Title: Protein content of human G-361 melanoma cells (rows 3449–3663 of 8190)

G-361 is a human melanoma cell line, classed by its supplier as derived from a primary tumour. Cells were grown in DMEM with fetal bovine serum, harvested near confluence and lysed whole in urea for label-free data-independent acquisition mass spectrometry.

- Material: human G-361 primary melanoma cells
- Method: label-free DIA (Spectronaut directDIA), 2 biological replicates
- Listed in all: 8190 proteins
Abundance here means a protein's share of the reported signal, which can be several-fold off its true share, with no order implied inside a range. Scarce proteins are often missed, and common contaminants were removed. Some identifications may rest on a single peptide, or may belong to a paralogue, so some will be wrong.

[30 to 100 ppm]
- ABHD6, Monoacylglycerol lipase ABHD6 [Q9BV23]
- ACTR10, Actin-related protein 10 [Q9NZ32]
- ADPGK, ADP-dependent glucokinase [Q9BRR6]
- AHNAK2, Protein AHNAK2 [Q8IVF2]
- AKT2, RAC-beta serine/threonine-protein kinase [P31751]
- ANPEP, Aminopeptidase N [P15144]
- ARHGEF40, Rho guanine nucleotide exchange factor 40 [Q8TER5]
- ARIH2, E3 ubiquitin-protein ligase ARIH2 [O95376]
- ARMC1, Armadillo repeat-containing protein 1 [Q9NVT9]
- ASCC3, Activating signal cointegrator 1 complex subunit 3 [Q8N3C0]
- B4GALT7, Beta-1,4-galactosyltransferase 7 [Q9UBV7]
- BAG2, BAG family molecular chaperone regulator 2 [O95816]
- BBX, HMG box transcription factor BBX [Q8WY36]
- BDH2, Dehydrogenase/reductase SDR family member 6 [Q9BUT1]
- BIN1, Myc box-dependent-interacting protein 1 [O00499]
- BIRC6, Dual E2 ubiquitin-conjugating enzyme/E3 ubiquitin-protein ligase BIRC6 [Q9NR09]
- BRAT1, Integrator complex assembly factor BRAT1 [Q6PJG6]
- BRCC3, Lys-63-specific deubiquitinase BRCC36 [P46736]
- BRI3, Membrane protein BRI3 [O95415]
- BUD23, 18S rRNA (guanine-N(7))-methyltransferase [O43709]
- C15orf40, UPF0235 protein C15orf40 [Q8WUR7]
- C8orf82, UPF0598 protein C8orf82 [Q6P1X6]
- CC2D1B, Coiled-coil and C2 domain-containing protein 1B [Q5T0F9]
- CCDC22, Coiled-coil domain-containing protein 22 [O60826]
- CCDC88A, Girdin [Q3V6T2]
- CD58, Lymphocyte function-associated antigen 3 [P19256]
- CDIPT, CDP-diacylglycerol--inositol 3-phosphatidyltransferase [O14735]
- CEMIP2, Cell surface hyaluronidase CEMIP2 [Q9UHN6]
- CEP170, Centrosomal protein of 170 kDa [Q5SW79]
- CEP55, Centrosomal protein of 55 kDa [Q53EZ4]
- CFAP20, Cilia- and flagella-associated protein 20 [Q9Y6A4]
- CHD1, Chromodomain-helicase-DNA-binding protein 1 [O14646]
- CHMP1A, Charged multivesicular body protein 1a [Q9HD42]
- CLASP2, CLIP-associating protein 2 [O75122]
- CNN2, Calponin-2 [Q99439]
- COA7, Cytochrome c oxidase assembly factor 7 [Q96BR5]
- COG1, Conserved oligomeric Golgi complex subunit 1 [Q8WTW3]
- COG6, Conserved oligomeric Golgi complex subunit 6 [Q9Y2V7]
- COMMD9, COMM domain-containing protein 9 [Q9P000]
- COPRS, Coordinator of PRMT5 and differentiation stimulator [Q9NQ92]
- CPQ, Carboxypeptidase Q [Q9Y646]
- CRELD2, Protein disulfide isomerase CRELD2 [Q6UXH1]
- CROT, Peroxisomal carnitine O-octanoyltransferase [Q9UKG9]
- CSNK1D, Casein kinase I isoform delta [P48730]
- CT45A8/CT45A9/CT45A2, Cancer/testis antigen family 45 member A8 [P0DMV1]
- CTSS, Cathepsin S [P25774]
- DCK, Deoxycytidine kinase [P27707]
- DCLK1, Serine/threonine-protein kinase DCLK1 [O15075]
- DCTD, Deoxycytidylate deaminase [P32321]
- DCTN4, Dynactin subunit 4 [Q9UJW0]
- DCTN5, Dynactin subunit 5 [Q9BTE1]
- DNAAF10, Dynein axonemal assembly factor 10 [Q96MX6]
- DYNLL2, Dynein light chain 2, cytoplasmic [Q96FJ2]
- EEFSEC, Selenocysteine-specific elongation factor [P57772]
- EIF2AK4, eIF-2-alpha kinase GCN2 [Q9P2K8]
- ELAC2, Zinc phosphodiesterase ELAC protein 2 [Q9BQ52]
- EMC7, Endoplasmic reticulum membrane protein complex subunit 7 [Q9NPA0]
- ERBIN, Erbin [Q96RT1]
- ERGIC2, Endoplasmic reticulum-Golgi intermediate compartment protein 2 [Q96RQ1]
- ETFDH, Electron transfer flavoprotein-ubiquinone oxidoreductase, mitochondrial [Q16134]
- FADD, FAS-associated death domain protein [Q13158]
- FASTKD5, FAST kinase domain-containing protein 5, mitochondrial [Q7L8L6]
- FHOD1, FH1/FH2 domain-containing protein 1 [Q9Y613]
- FNBP1, Formin-binding protein 1 [Q96RU3]
- FNBP4, Formin-binding protein 4 [Q8N3X1]
- FNTB, Protein farnesyltransferase subunit beta [P49356]
- FRYL, Protein furry homolog-like [O94915]
- GALNT12, Polypeptide N-acetylgalactosaminyltransferase 12 [Q8IXK2]
- GDAP2, Ganglioside-induced differentiation-associated protein 2 [Q9NXN4]
- GGA2, ADP-ribosylation factor-binding protein GGA2 [Q9UJY4]
- GHDC, GH3 domain-containing protein [Q8N2G8]
- GID8, Glucose-induced degradation protein 8 homolog [Q9NWU2]
- GOLPH3L, Golgi phosphoprotein 3-like [Q9H4A5]
- GON7, EKC/KEOPS complex subunit GON7 [Q9BXV9]
- GPATCH1, G patch domain-containing protein 1 [Q9BRR8]
- GPR143, G-protein coupled receptor 143 [P51810]
- GTF3C3, General transcription factor 3C polypeptide 3 [Q9Y5Q9]
- HABP4, Intracellular hyaluronan-binding protein 4 [Q5JVS0]
- HARS2, Histidine--tRNA ligase, mitochondrial [P49590]
- HMG20B, SWI/SNF-related matrix-associated actin-dependent regulator of chromatin subfamily E member 1-related [Q9P0W2]
- INPP1, Inositol polyphosphate 1-phosphatase [P49441]
- ISOC1, Isochorismatase domain-containing protein 1 [Q96CN7]
- ISYNA1, Inositol-3-phosphate synthase 1 [Q9NPH2]
- ITCH, E3 ubiquitin-protein ligase Itchy homolog [Q96J02]
- KYAT1, Kynurenine--oxoglutarate transaminase 1 [Q16773]
- LLGL1, Lethal(2) giant larvae protein homolog 1 [Q15334]
- LMAN2L, VIP36-like protein [Q9H0V9]
- LRP2, Low-density lipoprotein receptor-related protein 2 [P98164]
- LRWD1, Leucine-rich repeat and WD repeat-containing protein 1 [Q9UFC0]
- LYRM4, LYR motif-containing protein 4 [Q9HD34]
- LYSMD2, LysM and putative peptidoglycan-binding domain-containing protein 2 [Q8IV50]
- MACROD1, ADP-ribose glycohydrolase MACROD1 [Q9BQ69]
- MAOA, Amine oxidase [flavin-containing] A [P21397]
- MAP2K3, Dual specificity mitogen-activated protein kinase kinase 3 [P46734]
- MAP7, Ensconsin [Q14244]
- MAPKAPK3, MAP kinase-activated protein kinase 3 [Q16644]
- MBD3, Methyl-CpG-binding domain protein 3 [O95983]
- MELTF, Melanotransferrin [P08582]
- MGMT, Methylated-DNA--protein-cysteine methyltransferase [P16455]
- MICALL1, MICAL-like protein 1 [Q8N3F8]
- MIEF1, Mitochondrial ribosome and complex I assembly factor AltMIEF1 [L0R8F8]
- MLYCD, Malonyl-CoA decarboxylase, mitochondrial [O95822]
- MRGBP, MRG/MORF4L-binding protein [Q9NV56]
- MRM1, rRNA methyltransferase 1, mitochondrial [Q6IN84]
- MRPL10, Large ribosomal subunit protein uL10m [Q7Z7H8]
- MRPL32, Large ribosomal subunit protein bL32m [Q9BYC8]
- MRPS33, Small ribosomal subunit protein mS33 [Q9Y291]
- MT-ND5, NADH-ubiquinone oxidoreductase chain 5 [P03915]
- MTRES1, Mitochondrial transcription rescue factor 1 [Q9P0P8]
- NCOA5, Nuclear receptor coactivator 5 [Q9HCD5]
- NHLRC3, NHL repeat-containing protein 3 [Q5JS37]
- NKAP, NF-kappa-B-activating protein [Q8N5F7]
- OPTN, Optineurin [Q96CV9]
- OTUD7B, OTU domain-containing protein 7B [Q6GQQ9]
- OXA1L, Mitochondrial inner membrane protein OXA1L [Q15070]
- PAWR, PRKC apoptosis WT1 regulator protein [Q96IZ0]
- PDPK1, 3-phosphoinositide-dependent protein kinase 1 [O15530]
- PDS5A, Sister chromatid cohesion protein PDS5 homolog A [Q29RF7]
- PHC2, Polyhomeotic-like protein 2 [Q8IXK0]
- PI4K2A, Phosphatidylinositol 4-kinase type 2-alpha [Q9BTU6]
- PIGK, GPI-anchor transamidase [Q92643]
- PIK3C2A, Phosphatidylinositol 4-phosphate 3-kinase C2 domain-containing subunit alpha [O00443]
- PLCB3, 1-phosphatidylinositol 4,5-bisphosphate phosphodiesterase beta-3 [Q01970]
- PLPP3, Phospholipid phosphatase 3 [O14495]
- PLRG1, Pleiotropic regulator 1 [O43660]
- PNP, Purine nucleoside phosphorylase [P00491]
- POGZ, Pogo transposable element with ZNF domain [Q7Z3K3]
- POLR3F, DNA-directed RNA polymerase III subunit RPC6 [Q9H1D9]
- POU2F1, POU domain, class 2, transcription factor 1 [P14859]
- PPIL3, Peptidyl-prolyl cis-trans isomerase-like 3 [Q9H2H8]
- PPIP5K2, Inositol hexakisphosphate and diphosphoinositol-pentakisphosphate kinase 2 [O43314]
- PPP4R1, Serine/threonine-protein phosphatase 4 regulatory subunit 1 [Q8TF05]
- PPP4R3A, Serine/threonine-protein phosphatase 4 regulatory subunit 3A [Q6IN85]
- PRKAR2B, cAMP-dependent protein kinase type II-beta regulatory subunit [P31323]
- PRMT3, Protein arginine N-methyltransferase 3 [O60678]
- PROS1, Vitamin K-dependent protein S [P07225]
- PTGR2, Prostaglandin reductase 2 [Q8N8N7]
- PTK2, Focal adhesion kinase 1 [Q05397]
- RAB22A, Ras-related protein Rab-22A [Q9UL26]
- RAB35, Ras-related protein Rab-35 [Q15286]
- RABL3, Rab-like protein 3 [Q5HYI8]
- RASA1, Ras GTPase-activating protein 1 [P20936]
- RASSF8, Ras association domain-containing protein 8 [Q8NHQ8]
- RNF113A, E3 ubiquitin-protein ligase RNF113A [O15541]
- RNF2, E3 ubiquitin-protein ligase RING2 [Q99496]
- ROCK1, Rho-associated protein kinase 1 [Q13464]
- RPF1, Ribosome production factor 1 [Q9H9Y2]
- RPL39/RPL39P5, Large ribosomal subunit protein eL39 [P62891]
- RPS6KA1, Ribosomal protein S6 kinase alpha-1 [Q15418]
- RRP7A, Ribosomal RNA-processing protein 7 homolog A [Q9Y3A4]
- RTL8C, Retrotransposon Gag-like protein 8C [A6ZKI3]
- RUFY1, RUN and FYVE domain-containing protein 1 [Q96T51]
- RWDD1, RWD domain-containing protein 1 [Q9H446]
- SCAF8, SR-related and CTD-associated factor 8 [Q9UPN6]
- SCOC, Short coiled-coil protein [Q9UIL1]
- SCRN3, Secernin-3 [Q0VDG4]
- SDHAF2, Succinate dehydrogenase assembly factor 2, mitochondrial [Q9NX18]
- SELENOO, Protein adenylyltransferase SelO, mitochondrial [Q9BVL4]
- SGTB, Small glutamine-rich tetratricopeptide repeat-containing protein beta [Q96EQ0]
- SLC20A1, Sodium-dependent phosphate transporter 1 [Q8WUM9]
- SLC23A2, Solute carrier family 23 member 2 [Q9UGH3]
- SLC25A17, Peroxisomal membrane protein PMP34 [O43808]
- SLC33A1, Acetyl-coenzyme A transporter 1 [O00400]
- SLC35A2, UDP-galactose translocator [P78381]
- SLC4A7, Sodium bicarbonate cotransporter 3 [Q9Y6M7]
- SLX9, Ribosome biogenesis protein SLX9 homolog [Q9NSI2]
- SMIM20, Small integral membrane protein 20 [Q8N5G0]
- SMN1, Survival motor neuron protein [Q16637]
- SPATA20, Spermatogenesis-associated protein 20 [Q8TB22]
- SPNS1, Protein spinster homolog 1 [Q9H2V7]
- SPRYD7, SPRY domain-containing protein 7 [Q5W111]
- SRFBP1, Serum response factor-binding protein 1 [Q8NEF9]
- STARD7, StAR-related lipid transfer protein 7, mitochondrial [Q9NQZ5]
- STK4, Serine/threonine-protein kinase 4 [Q13043]
- STRN3, Striatin-3 [Q13033]
- STX16, Syntaxin-16 [O14662]
- TANC1, Protein TANC1 [Q9C0D5]
- TBC1D10A, TBC1 domain family member 10A [Q9BXI6]
- TBC1D4, TBC1 domain family member 4 [O60343]
- TBC1D5, TBC1 domain family member 5 [Q92609]
- TCAF1, TRPM8 channel-associated factor 1 [Q9Y4C2]
- TCEAL4, Transcription elongation factor A protein-like 4 [Q96EI5]
- TM9SF1, Transmembrane 9 superfamily member 1 [O15321]
- TMED1, Transmembrane emp24 domain-containing protein 1 [Q13445]
- TMEM128, Transmembrane protein 128 [Q5BJH2]
- TMEM245, Transmembrane protein 245 [Q9H330]
- TMEM41A, Transmembrane protein 41A [Q96HV5]
- TMSB15A/TMSB15B, Thymosin beta-15A [P0CG34]
- TNFAIP3, Tumor necrosis factor alpha-induced protein 3 [P21580]
- TNFRSF10B, Tumor necrosis factor receptor superfamily member 10B [O14763]
- TOR1AIP2, Torsin-1A-interacting protein 2 [Q8NFQ8]
- TRAM1, Translocating chain-associated membrane protein 1 [Q15629]
- TRAPPC2L, Trafficking protein particle complex subunit 2-like protein [Q9UL33]
- TRAPPC4, Trafficking protein particle complex subunit 4 [Q9Y296]
- TRAPPC5, Trafficking protein particle complex subunit 5 [Q8IUR0]
- TRIM56, E3 ubiquitin-protein ligase TRIM56 [Q9BRZ2]
- TRIOBP, TRIO and F-actin-binding protein [Q9H2D6]
- TRPV4, Transient receptor potential cation channel subfamily V member 4 [Q9HBA0]
- TYMS, Thymidylate synthase [P04818]
- TYW5, tRNA wybutosine-synthesizing protein 5 [A2RUC4]
- UBE2R2, Ubiquitin-conjugating enzyme E2 R2 [Q712K3]
- UBQLN2, Ubiquilin-2 [Q9UHD9]
- UTP20, Small subunit processome component 20 homolog [O75691]
- VCPIP1, Deubiquitinating protein VCPIP1 [Q96JH7]
- VPS41, Vacuolar protein sorting-associated protein 41 homolog [P49754]
- VPS8, Vacuolar protein sorting-associated protein 8 homolog [Q8N3P4]
- WARS2, Tryptophan--tRNA ligase, mitochondrial [Q9UGM6]
- WIPF1, WAS/WASL-interacting protein family member 1 [O43516]
- WRNIP1, ATPase WRNIP1 [Q96S55]
- XRCC4, DNA repair protein XRCC4 [Q13426]
- YAP1, Transcriptional coactivator YAP1 [P46937]
- YIF1A, Protein YIF1A [O95070]
- ZC3H18, Zinc finger CCCH domain-containing protein 18 [Q86VM9]
- ZNF593, Zinc finger protein 593 [O00488]
- ZW10, Centromere/kinetochore protein zw10 homolog [O43264]